== Zea mays LOC100192522 – Chitinase 1 ==

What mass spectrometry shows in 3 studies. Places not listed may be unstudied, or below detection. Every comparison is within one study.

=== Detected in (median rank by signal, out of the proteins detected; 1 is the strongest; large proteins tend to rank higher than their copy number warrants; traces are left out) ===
- root — no. 600 of 1600 (2 studies, 480 to 730)
- leaf — no. 650 of 1600 (2 studies, 470 to 840)

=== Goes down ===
- PEG osmotic stress vs control in tolerant line, in leaves of popcorn maize seedlings of the osmotic-tolerant inbred line 1824-2: 2.5× (n=3)
- PEG osmotic stress vs control in sensitive line, in leaves of popcorn maize seedlings of the osmotic-sensitive inbred line 1877-3: 3.2× (n=3)